**Proteins in extracellular vesicles isolated from human carotid atherosclerotic plaque (1 to 226 of 904)**

Carotid endarterectomy specimens were digested with bacterial collagenase to release extracellular vesicles held in the tissue matrix. The vesicles were then purified by serial centrifugation, ultracentrifugation and density-gradient separation and analyzed by label-free mass spectrometry. Vesicles of this kind are implicated in the microcalcification of atherosclerotic plaques.

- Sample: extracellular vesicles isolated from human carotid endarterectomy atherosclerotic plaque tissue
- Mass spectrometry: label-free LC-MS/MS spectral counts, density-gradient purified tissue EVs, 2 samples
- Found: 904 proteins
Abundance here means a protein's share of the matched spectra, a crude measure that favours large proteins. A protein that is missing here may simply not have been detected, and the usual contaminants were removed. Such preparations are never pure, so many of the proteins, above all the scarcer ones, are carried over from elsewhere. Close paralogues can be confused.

{"gene": "APOB", "abundance (ppm)": 33000, "found in": "2/2", "usual location": "cytoplasm and secreted"}
{"gene": "AHNAK", "abundance (ppm)": 26000, "found in": "2/2", "usual location": "nucleus"}
{"gene": "ANXA2", "abundance (ppm)": 15000, "found in": "2/2", "usual location": "secreted and extracellular space"}
{"gene": "ALB", "abundance (ppm)": 14000, "found in": "2/2", "usual location": "secreted"}
{"gene": "COL6A3", "abundance (ppm)": 12000, "found in": "2/2", "usual location": "secreted and extracellular space"}
{"gene": "ANXA6", "abundance (ppm)": 12000, "found in": "2/2", "usual location": "cytoplasm and melanosome"}
{"gene": "FLNA", "abundance (ppm)": 12000, "found in": "2/2", "usual location": "cytoplasm and cell cortex"}
{"gene": "C3", "abundance (ppm)": 12000, "found in": "2/2", "usual location": "secreted and cell surface"}
{"gene": "HBB", "abundance (ppm)": 12000, "found in": "2/2", "usual location": ""}
{"gene": "A2M", "abundance (ppm)": 11000, "found in": "2/2", "usual location": "secreted"}
{"gene": "ANXA5", "abundance (ppm)": 11000, "found in": "2/2", "usual location": ""}
{"gene": "SERPINA1", "abundance (ppm)": 9600, "found in": "2/2", "usual location": "secreted and endoplasmic reticulum"}
{"gene": "ANXA1", "abundance (ppm)": 9400, "found in": "2/2", "usual location": "nucleus and cytoplasm"}
{"gene": "ACTB", "abundance (ppm)": 9400, "found in": "2/2", "usual location": "cytoplasm and cytoskeleton"}
{"gene": "MYH9", "abundance (ppm)": 7900, "found in": "2/2", "usual location": "cytoplasm and cytoskeleton"}
{"gene": "APOA1", "abundance (ppm)": 7500, "found in": "2/2", "usual location": "secreted"}
{"gene": "APOE", "abundance (ppm)": 7400, "found in": "2/2", "usual location": "secreted and extracellular space"}
{"gene": "VIM", "abundance (ppm)": 7000, "found in": "2/2", "usual location": "cytoplasm and cytoskeleton"}
{"gene": "P0DOX7", "abundance (ppm)": 6800, "found in": "2/2", "usual location": "secreted and cell membrane"}
{"gene": "ANXA4", "abundance (ppm)": 6700, "found in": "2/2", "usual location": "zymogen granule membrane"}
{"gene": "VCL", "abundance (ppm)": 5900, "found in": "2/2", "usual location": "cell membrane and cell junction"}
{"gene": "MYH10", "abundance (ppm)": 5900, "found in": "2/2", "usual location": "cell projection and lamellipodium"}
{"gene": "FN1", "abundance (ppm)": 5800, "found in": "2/2", "usual location": "secreted and extracellular space"}
{"gene": "MYOF", "abundance (ppm)": 5800, "found in": "2/2", "usual location": "cell membrane and nucleus"}
{"gene": "VTN", "abundance (ppm)": 5800, "found in": "2/2", "usual location": "secreted and extracellular space"}
{"gene": "CLU", "abundance (ppm)": 5600, "found in": "2/2", "usual location": "secreted and cytoplasm"}
{"gene": "AOC3", "abundance (ppm)": 5500, "found in": "2/2", "usual location": "cell membrane"}
{"gene": "P0DOX5", "abundance (ppm)": 5400, "found in": "2/2", "usual location": "secreted and cell membrane"}
{"gene": "MYH11", "abundance (ppm)": 5300, "found in": "2/2", "usual location": "melanosome"}
{"gene": "TLN1", "abundance (ppm)": 5200, "found in": "2/2", "usual location": "cell projection and ruffle membrane"}
{"gene": "ITGB1", "abundance (ppm)": 5200, "found in": "2/2", "usual location": "cell membrane and cell projection"}
{"gene": "TF", "abundance (ppm)": 4900, "found in": "2/2", "usual location": "secreted"}
{"gene": "HBA1", "abundance (ppm)": 4800, "found in": "2/2", "usual location": ""}
{"gene": "ATP1A1", "abundance (ppm)": 4700, "found in": "2/2", "usual location": "cell membrane and basolateral cell membrane"}
{"gene": "HP", "abundance (ppm)": 4500, "found in": "2/2", "usual location": "secreted"}
{"gene": "LRP1", "abundance (ppm)": 4500, "found in": "2/2", "usual location": "cell membrane and membrane"}
{"gene": "C4A", "abundance (ppm)": 4500, "found in": "2/2", "usual location": "secreted and synapse"}
{"gene": "ITGAV", "abundance (ppm)": 4400, "found in": "2/2", "usual location": "cell membrane and cell junction"}
{"gene": "PKM", "abundance (ppm)": 4400, "found in": "2/2", "usual location": "cytoplasm and nucleus"}
{"gene": "HSPA8", "abundance (ppm)": 4200, "found in": "2/2", "usual location": "cytoplasm and melanosome"}
{"gene": "MSN", "abundance (ppm)": 4100, "found in": "2/2", "usual location": "cell membrane and cytoplasm"}
{"gene": "IGHM", "abundance (ppm)": 3700, "found in": "2/2", "usual location": "secreted and cell membrane"}
{"gene": "HSPA1A", "abundance (ppm)": 3700, "found in": "2/2", "usual location": "cytoplasm and nucleus"}
{"gene": "ACTN4", "abundance (ppm)": 3600, "found in": "2/2", "usual location": "nucleus and cytoplasm"}
{"gene": "CACNA2D1", "abundance (ppm)": 3600, "found in": "2/2", "usual location": "membrane and cell membrane"}
{"gene": "APCS", "abundance (ppm)": 3500, "found in": "2/2", "usual location": "secreted"}
{"gene": "MFGE8", "abundance (ppm)": 3500, "found in": "2/2", "usual location": "membrane and secreted"}
{"gene": "CP", "abundance (ppm)": 3400, "found in": "2/2", "usual location": "secreted"}
{"gene": "COL6A1", "abundance (ppm)": 3400, "found in": "2/2", "usual location": "secreted and extracellular space"}
{"gene": "HSPA5", "abundance (ppm)": 3400, "found in": "2/2", "usual location": "endoplasmic reticulum and melanosome"}
{"gene": "GSN", "abundance (ppm)": 3300, "found in": "2/2", "usual location": "cytoplasm and cytoskeleton"}
{"gene": "ACTA2", "abundance (ppm)": 3200, "found in": "2/2", "usual location": "cytoplasm and cytoskeleton"}
{"gene": "FGG", "abundance (ppm)": 3200, "found in": "2/2", "usual location": "secreted"}
{"gene": "SLC4A1", "abundance (ppm)": 3200, "found in": "2/2", "usual location": "cell membrane and basolateral cell membrane"}
{"gene": "MCAM", "abundance (ppm)": 3200, "found in": "2/2", "usual location": "membrane"}
{"gene": "ANXA11", "abundance (ppm)": 3200, "found in": "2/2", "usual location": "cytoplasm and melanosome"}
{"gene": "C9", "abundance (ppm)": 3100, "found in": "2/2", "usual location": "secreted and target cell membrane"}
{"gene": "FGB", "abundance (ppm)": 3100, "found in": "2/2", "usual location": "secreted"}
{"gene": "ANPEP", "abundance (ppm)": 3100, "found in": "2/2", "usual location": "cell membrane"}
{"gene": "SPTAN1", "abundance (ppm)": 3100, "found in": "2/2", "usual location": "cytoplasm and cytoskeleton"}
{"gene": "LAMA5", "abundance (ppm)": 3000, "found in": "2/2", "usual location": "secreted and extracellular space"}
{"gene": "APOA4", "abundance (ppm)": 3000, "found in": "2/2", "usual location": "secreted"}
{"gene": "TAGLN", "abundance (ppm)": 3000, "found in": "2/2", "usual location": "cytoplasm"}
{"gene": "SPTA1", "abundance (ppm)": 3000, "found in": "2/2", "usual location": "cytoplasm and cytoskeleton"}
{"gene": "ENO1", "abundance (ppm)": 3000, "found in": "2/2", "usual location": "cytoplasm and cell membrane"}
{"gene": "STOM", "abundance (ppm)": 2900, "found in": "2/2", "usual location": "cell membrane and cytoplasm"}
{"gene": "ITGA1", "abundance (ppm)": 2900, "found in": "2/2", "usual location": "membrane"}
{"gene": "HSP90B1", "abundance (ppm)": 2900, "found in": "2/2", "usual location": "endoplasmic reticulum and sarcoplasmic reticulum lumen"}
{"gene": "HSPG2", "abundance (ppm)": 2900, "found in": "2/2", "usual location": "secreted and extracellular space"}
{"gene": "CDH13", "abundance (ppm)": 2900, "found in": "2/2", "usual location": "cell membrane and cytoplasm"}
{"gene": "IGLC2", "abundance (ppm)": 2900, "found in": "2/2", "usual location": "secreted and cell membrane"}
{"gene": "FGA", "abundance (ppm)": 2800, "found in": "2/2", "usual location": "secreted"}
{"gene": "COL6A2", "abundance (ppm)": 2800, "found in": "2/2", "usual location": "secreted and extracellular space"}
{"gene": "IGHG2", "abundance (ppm)": 2800, "found in": "2/2", "usual location": "secreted and cell membrane"}
{"gene": "CD81", "abundance (ppm)": 2800, "found in": "2/2", "usual location": "cell membrane and basolateral cell membrane"}
{"gene": "SPTBN1", "abundance (ppm)": 2700, "found in": "1/2", "usual location": "cytoplasm and cytoskeleton"}
{"gene": "LAMB2", "abundance (ppm)": 2700, "found in": "2/2", "usual location": "secreted and extracellular space"}
{"gene": "GNAI2", "abundance (ppm)": 2700, "found in": "2/2", "usual location": "cytoplasm and cytoskeleton"}
{"gene": "FCGBP", "abundance (ppm)": 2700, "found in": "1/2", "usual location": "secreted"}
{"gene": "PDIA3", "abundance (ppm)": 2600, "found in": "2/2", "usual location": "endoplasmic reticulum and melanosome"}
{"gene": "LAMC1", "abundance (ppm)": 2600, "found in": "2/2", "usual location": "secreted and extracellular space"}
{"gene": "TUBA1A", "abundance (ppm)": 2500, "found in": "2/2", "usual location": "cytoplasm and cytoskeleton"}
{"gene": "HSPB1", "abundance (ppm)": 2500, "found in": "2/2", "usual location": "cytoplasm and nucleus"}
{"gene": "LGALS3BP", "abundance (ppm)": 2500, "found in": "2/2", "usual location": "secreted and extracellular space"}
{"gene": "HSP90AB1", "abundance (ppm)": 2500, "found in": "2/2", "usual location": "cytoplasm and melanosome"}
{"gene": "MYL6", "abundance (ppm)": 2500, "found in": "2/2", "usual location": ""}
{"gene": "POSTN", "abundance (ppm)": 2500, "found in": "2/2", "usual location": "Golgi and secreted"}
{"gene": "ITIH4", "abundance (ppm)": 2400, "found in": "2/2", "usual location": "secreted"}
{"gene": "VCAN", "abundance (ppm)": 2400, "found in": "2/2", "usual location": "secreted and extracellular space"}
{"gene": "RRAS", "abundance (ppm)": 2400, "found in": "2/2", "usual location": "cell membrane"}
{"gene": "P4HB", "abundance (ppm)": 2300, "found in": "2/2", "usual location": "endoplasmic reticulum and melanosome"}
{"gene": "IQGAP1", "abundance (ppm)": 2300, "found in": "2/2", "usual location": "cell membrane and nucleus"}
{"gene": "PDCD6IP", "abundance (ppm)": 2300, "found in": "2/2", "usual location": "cytoplasm and cytosol"}
{"gene": "DYNC1H1", "abundance (ppm)": 2200, "found in": "2/2", "usual location": "cytoplasm and cytoskeleton"}
{"gene": "CALM1", "abundance (ppm)": 2200, "found in": "2/2", "usual location": "cytoplasm and cytoskeleton"}
{"gene": "CPS1", "abundance (ppm)": 2200, "found in": "1/2", "usual location": "mitochondrion and nucleus"}
{"gene": "FLOT2", "abundance (ppm)": 2200, "found in": "2/2", "usual location": "cell membrane and membrane"}
{"gene": "CTSD", "abundance (ppm)": 2200, "found in": "2/2", "usual location": "lysosome and melanosome"}
{"gene": "BASP1", "abundance (ppm)": 2200, "found in": "2/2", "usual location": "cell membrane and cell projection"}
{"gene": "PRDX1", "abundance (ppm)": 2200, "found in": "2/2", "usual location": "cytoplasm and melanosome"}
{"gene": "PGK1", "abundance (ppm)": 2200, "found in": "2/2", "usual location": "cytoplasm and cytosol"}
{"gene": "IGHA1", "abundance (ppm)": 2200, "found in": "2/2", "usual location": "secreted and cell membrane"}
{"gene": "EHD2", "abundance (ppm)": 2100, "found in": "2/2", "usual location": "cell membrane and membrane"}
{"gene": "ITGA8", "abundance (ppm)": 2100, "found in": "2/2", "usual location": "membrane and cell membrane"}
{"gene": "ATP2B4", "abundance (ppm)": 2000, "found in": "2/2", "usual location": "cell membrane and cell projection"}
{"gene": "CAVIN1", "abundance (ppm)": 2000, "found in": "2/2", "usual location": "membrane and caveola"}
{"gene": "TUBB", "abundance (ppm)": 2000, "found in": "2/2", "usual location": "cytoplasm and cytoskeleton"}
{"gene": "ANK1", "abundance (ppm)": 2000, "found in": "2/2", "usual location": "cytoplasm and cytoskeleton"}
{"gene": "HLA-DRA", "abundance (ppm)": 2000, "found in": "2/2", "usual location": "cell membrane and endoplasmic reticulum"}
{"gene": "PTGIS", "abundance (ppm)": 2000, "found in": "2/2", "usual location": "endoplasmic reticulum"}
{"gene": "MVP", "abundance (ppm)": 1900, "found in": "2/2", "usual location": "cytoplasm and nucleus"}
{"gene": "AKAP12", "abundance (ppm)": 1900, "found in": "2/2", "usual location": "cytoplasm and cell cortex"}
{"gene": "AMBP", "abundance (ppm)": 1900, "found in": "2/2", "usual location": "secreted and endoplasmic reticulum"}
{"gene": "C5", "abundance (ppm)": 1900, "found in": "2/2", "usual location": "secreted and target cell membrane"}
{"gene": "SPTB", "abundance (ppm)": 1900, "found in": "2/2", "usual location": "cytoplasm and cytoskeleton"}
{"gene": "ITIH2", "abundance (ppm)": 1900, "found in": "1/2", "usual location": "secreted"}
{"gene": "YWHAE", "abundance (ppm)": 1900, "found in": "2/2", "usual location": "nucleus and cytoplasm"}
{"gene": "ITIH1", "abundance (ppm)": 1800, "found in": "2/2", "usual location": "secreted"}
{"gene": "MYH7", "abundance (ppm)": 1800, "found in": "1/2", "usual location": "cytoplasm and myofibril"}
{"gene": "NT5E", "abundance (ppm)": 1800, "found in": "2/2", "usual location": "cell membrane"}
{"gene": "PLS3", "abundance (ppm)": 1800, "found in": "2/2", "usual location": "cytoplasm"}
{"gene": "ALDOA", "abundance (ppm)": 1800, "found in": "2/2", "usual location": "cytoplasm and myofibril"}
{"gene": "FLOT1", "abundance (ppm)": 1700, "found in": "2/2", "usual location": "cell membrane and endosome"}
{"gene": "VCP", "abundance (ppm)": 1700, "found in": "2/2", "usual location": "cytoplasm and cytosol"}
{"gene": "DPYSL2", "abundance (ppm)": 1700, "found in": "2/2", "usual location": "cytoplasm and cytosol"}
{"gene": "UBA52", "abundance (ppm)": 1700, "found in": "2/2", "usual location": "cytoplasm and nucleus"}
{"gene": "PTPRC", "abundance (ppm)": 1700, "found in": "2/2", "usual location": "cell membrane and membrane raft"}
{"gene": "PFN1", "abundance (ppm)": 1700, "found in": "2/2", "usual location": "cytoplasm and cytoskeleton"}
{"gene": "ACTN1", "abundance (ppm)": 1700, "found in": "2/2", "usual location": "cytoplasm and cytoskeleton"}
{"gene": "P0DOX8", "abundance (ppm)": 1700, "found in": "2/2", "usual location": "secreted and cell membrane"}
{"gene": "H4C1", "abundance (ppm)": 1700, "found in": "2/2", "usual location": "nucleus and chromosome"}
{"gene": "CFL1", "abundance (ppm)": 1700, "found in": "2/2", "usual location": "nucleus and cytoplasm"}
{"gene": "MYL12A", "abundance (ppm)": 1600, "found in": "2/2", "usual location": ""}
{"gene": "TGM2", "abundance (ppm)": 1600, "found in": "2/2", "usual location": "cytoplasm and cytosol"}
{"gene": "RPN1", "abundance (ppm)": 1600, "found in": "2/2", "usual location": "endoplasmic reticulum and melanosome"}
{"gene": "EHD4", "abundance (ppm)": 1600, "found in": "2/2", "usual location": "early endosome membrane and recycling endosome membrane"}
{"gene": "PLTP", "abundance (ppm)": 1600, "found in": "2/2", "usual location": "secreted and nucleus"}
{"gene": "ITGB2", "abundance (ppm)": 1500, "found in": "2/2", "usual location": "cell membrane and membrane raft"}
{"gene": "S100A11", "abundance (ppm)": 1500, "found in": "2/2", "usual location": "cytoplasm and nucleus"}
{"gene": "YWHAZ", "abundance (ppm)": 1500, "found in": "2/2", "usual location": "cytoplasm and melanosome"}
{"gene": "GLIPR2", "abundance (ppm)": 1500, "found in": "2/2", "usual location": "Golgi"}
{"gene": "MYO1C", "abundance (ppm)": 1500, "found in": "2/2", "usual location": "cytoplasm and nucleus"}
{"gene": "ANXA7", "abundance (ppm)": 1500, "found in": "2/2", "usual location": ""}
{"gene": "LDHA", "abundance (ppm)": 1500, "found in": "2/2", "usual location": "cytoplasm"}
{"gene": "HTRA1", "abundance (ppm)": 1400, "found in": "2/2", "usual location": "cell membrane and secreted"}
{"gene": "F2", "abundance (ppm)": 1400, "found in": "2/2", "usual location": "secreted and extracellular space"}
{"gene": "CANX", "abundance (ppm)": 1400, "found in": "2/2", "usual location": "endoplasmic reticulum and mitochondrion"}
{"gene": "SERPINA3", "abundance (ppm)": 1400, "found in": "2/2", "usual location": "secreted"}
{"gene": "CAV1", "abundance (ppm)": 1400, "found in": "2/2", "usual location": "Golgi and cell membrane"}
{"gene": "S100A6", "abundance (ppm)": 1400, "found in": "2/2", "usual location": "nucleus and cytoplasm"}
{"gene": "HLA-A", "abundance (ppm)": 1400, "found in": "2/2", "usual location": "cell membrane and endoplasmic reticulum"}
{"gene": "ALCAM", "abundance (ppm)": 1400, "found in": "2/2", "usual location": "cell membrane and cell projection"}
{"gene": "PLXNB2", "abundance (ppm)": 1400, "found in": "2/2", "usual location": "cell membrane"}
{"gene": "RAB11B", "abundance (ppm)": 1300, "found in": "2/2", "usual location": "recycling endosome membrane and cytoplasmic vesicle"}
{"gene": "MARCKS", "abundance (ppm)": 1300, "found in": "2/2", "usual location": "cell membrane and cytoplasm"}
{"gene": "RAB1A", "abundance (ppm)": 1300, "found in": "2/2", "usual location": "Golgi and endoplasmic reticulum"}
{"gene": "GAPDH", "abundance (ppm)": 1300, "found in": "2/2", "usual location": "cytoplasm and cytosol"}
{"gene": "CA1", "abundance (ppm)": 1300, "found in": "2/2", "usual location": "cytoplasm"}
{"gene": "APOD", "abundance (ppm)": 1300, "found in": "2/2", "usual location": "secreted"}
{"gene": "ITGB3", "abundance (ppm)": 1300, "found in": "2/2", "usual location": "cell membrane and cell projection"}
{"gene": "GNB1", "abundance (ppm)": 1300, "found in": "2/2", "usual location": ""}
{"gene": "MYO1D", "abundance (ppm)": 1300, "found in": "2/2", "usual location": "cytoplasm and perikaryon"}
{"gene": "C8B", "abundance (ppm)": 1300, "found in": "2/2", "usual location": "secreted and target cell membrane"}
{"gene": "C7", "abundance (ppm)": 1300, "found in": "2/2", "usual location": "secreted and target cell membrane"}
{"gene": "GNAQ", "abundance (ppm)": 1200, "found in": "2/2", "usual location": "cell membrane and Golgi"}
{"gene": "S100A9", "abundance (ppm)": 1200, "found in": "2/2", "usual location": "secreted and cytoplasm"}
{"gene": "SERPINF1", "abundance (ppm)": 1200, "found in": "2/2", "usual location": "secreted and melanosome"}
{"gene": "CFB", "abundance (ppm)": 1200, "found in": "2/2", "usual location": "secreted and cell surface"}
{"gene": "FLNB", "abundance (ppm)": 1200, "found in": "2/2", "usual location": "cytoplasm and cell cortex"}
{"gene": "CLTC", "abundance (ppm)": 1200, "found in": "2/2", "usual location": "cytoplasmic vesicle membrane and membrane"}
{"gene": "F13A1", "abundance (ppm)": 1200, "found in": "2/2", "usual location": "cytoplasm and secreted"}
{"gene": "VAT1", "abundance (ppm)": 1200, "found in": "2/2", "usual location": "cytoplasm and mitochondrion"}
{"gene": "CYB5R3", "abundance (ppm)": 1200, "found in": "2/2", "usual location": "endoplasmic reticulum and mitochondrion"}
{"gene": "COL14A1", "abundance (ppm)": 1200, "found in": "2/2", "usual location": "secreted and extracellular space"}
{"gene": "ITGA5", "abundance (ppm)": 1200, "found in": "2/2", "usual location": "cell membrane and cell junction"}
{"gene": "WDR1", "abundance (ppm)": 1200, "found in": "2/2", "usual location": "cytoplasm and cytoskeleton"}
{"gene": "UBA1", "abundance (ppm)": 1200, "found in": "2/2", "usual location": "cytoplasm and mitochondrion"}
{"gene": "DPYSL3", "abundance (ppm)": 1200, "found in": "2/2", "usual location": "cytoplasm and cell projection"}
{"gene": "C8G", "abundance (ppm)": 1200, "found in": "2/2", "usual location": "secreted and target cell membrane"}
{"gene": "SERPINC1", "abundance (ppm)": 1200, "found in": "2/2", "usual location": "secreted and extracellular space"}
{"gene": "HLA-B", "abundance (ppm)": 1200, "found in": "2/2", "usual location": "cell membrane and endoplasmic reticulum"}
{"gene": "RAB7A", "abundance (ppm)": 1200, "found in": "2/2", "usual location": "cytoplasmic vesicle and phagosome membrane"}
{"gene": "GDI2", "abundance (ppm)": 1100, "found in": "2/2", "usual location": "cytoplasm and membrane"}
{"gene": "TPM2", "abundance (ppm)": 1100, "found in": "2/2", "usual location": "cytoplasm and cytoskeleton"}
{"gene": "CAP1", "abundance (ppm)": 1100, "found in": "2/2", "usual location": "cell membrane"}
{"gene": "TNC", "abundance (ppm)": 1100, "found in": "1/2", "usual location": "secreted and extracellular space"}
{"gene": "FERMT2", "abundance (ppm)": 1100, "found in": "2/2", "usual location": "cytoplasm and cell cortex"}
{"gene": "FTH1", "abundance (ppm)": 1100, "found in": "2/2", "usual location": "cytoplasm and lysosome"}
{"gene": "H2BC5", "abundance (ppm)": 1100, "found in": "2/2", "usual location": "nucleus and chromosome"}
{"gene": "AQP1", "abundance (ppm)": 1100, "found in": "2/2", "usual location": "cell membrane"}
{"gene": "TFRC", "abundance (ppm)": 1100, "found in": "2/2", "usual location": "cell membrane and melanosome"}
{"gene": "EEF1A1", "abundance (ppm)": 1100, "found in": "2/2", "usual location": "cytoplasm and nucleus"}
{"gene": "ITGAM", "abundance (ppm)": 1100, "found in": "2/2", "usual location": "cell membrane and membrane raft"}
{"gene": "HBD", "abundance (ppm)": 1100, "found in": "2/2", "usual location": ""}
{"gene": "GSTP1", "abundance (ppm)": 1100, "found in": "2/2", "usual location": "cytoplasm and mitochondrion"}
{"gene": "HSP90AA1", "abundance (ppm)": 1100, "found in": "2/2", "usual location": "nucleus and cytoplasm"}
{"gene": "CALR", "abundance (ppm)": 1100, "found in": "2/2", "usual location": "endoplasmic reticulum and cytoplasm"}
{"gene": "PYGB", "abundance (ppm)": 1100, "found in": "2/2", "usual location": ""}
{"gene": "CFH", "abundance (ppm)": 1100, "found in": "2/2", "usual location": "secreted"}
{"gene": "LUM", "abundance (ppm)": 1100, "found in": "2/2", "usual location": "secreted and extracellular space"}
{"gene": "TTR", "abundance (ppm)": 1100, "found in": "2/2", "usual location": "secreted and cytoplasm"}
{"gene": "GNG12", "abundance (ppm)": 1000, "found in": "2/2", "usual location": "cell membrane"}
{"gene": "TPI1", "abundance (ppm)": 1000, "found in": "2/2", "usual location": "cytoplasm"}
{"gene": "LAP3", "abundance (ppm)": 1000, "found in": "2/2", "usual location": "cytoplasm"}
{"gene": "PPIB", "abundance (ppm)": 1000, "found in": "2/2", "usual location": "virion and endoplasmic reticulum"}
{"gene": "LCP1", "abundance (ppm)": 1000, "found in": "2/2", "usual location": "cytoplasm and cytoskeleton"}
{"gene": "CD44", "abundance (ppm)": 1000, "found in": "2/2", "usual location": "cell membrane and cell projection"}
{"gene": "ITGA7", "abundance (ppm)": 1000, "found in": "2/2", "usual location": "membrane"}
{"gene": "CSPG4", "abundance (ppm)": 1000, "found in": "2/2", "usual location": "cell membrane and apical cell membrane"}
{"gene": "ANXA3", "abundance (ppm)": 1000, "found in": "2/2", "usual location": ""}
{"gene": "PON1", "abundance (ppm)": 1000, "found in": "2/2", "usual location": "secreted and extracellular space"}
{"gene": "ADGRE5", "abundance (ppm)": 980, "found in": "2/2", "usual location": "cell membrane and secreted"}
{"gene": "SRI", "abundance (ppm)": 980, "found in": "2/2", "usual location": "cytoplasm and sarcoplasmic reticulum membrane"}
{"gene": "ITGB5", "abundance (ppm)": 970, "found in": "2/2", "usual location": "cell membrane"}
{"gene": "SLC2A1", "abundance (ppm)": 970, "found in": "2/2", "usual location": "cell membrane and melanosome"}
{"gene": "SNAP23", "abundance (ppm)": 970, "found in": "2/2", "usual location": "cell membrane and synapse"}
{"gene": "DDAH2", "abundance (ppm)": 970, "found in": "2/2", "usual location": "cytoplasm and mitochondrion"}
{"gene": "TAGLN2", "abundance (ppm)": 970, "found in": "2/2", "usual location": ""}
{"gene": "ATP5F1A", "abundance (ppm)": 960, "found in": "2/2", "usual location": "mitochondrion and cell membrane"}
{"gene": "RAB5C", "abundance (ppm)": 960, "found in": "2/2", "usual location": "cell membrane and early endosome membrane"}
{"gene": "PDGFRB", "abundance (ppm)": 960, "found in": "2/2", "usual location": "cell membrane and cytoplasmic vesicle"}
{"gene": "YWHAB", "abundance (ppm)": 950, "found in": "2/2", "usual location": "cytoplasm and melanosome"}
{"gene": "GNAS", "abundance (ppm)": 950, "found in": "2/2", "usual location": "cell membrane"}
{"gene": "ITGA3", "abundance (ppm)": 950, "found in": "2/2", "usual location": "cell membrane and cell projection"}
{"gene": "GPI", "abundance (ppm)": 950, "found in": "2/2", "usual location": "cytoplasm and secreted"}
{"gene": "NIBAN1", "abundance (ppm)": 950, "found in": "2/2", "usual location": "cytoplasm and membrane"}

Apolipoprotein B-100 heads the list, consistent with LDL particles accumulating in plaque and co-purifying with vesicles. Albumin, hemoglobin, complement and immunoglobulins are also abundant and point to plasma and blood in the tissue. Smooth muscle myosin (MYH11), AOC3 and CAVIN1 reflect the vascular smooth muscle origin of much of the material, and vesicle-associated annexins and AHNAK rank high as well. Values are each protein's share of the sample's spectral counts, not absolute amounts.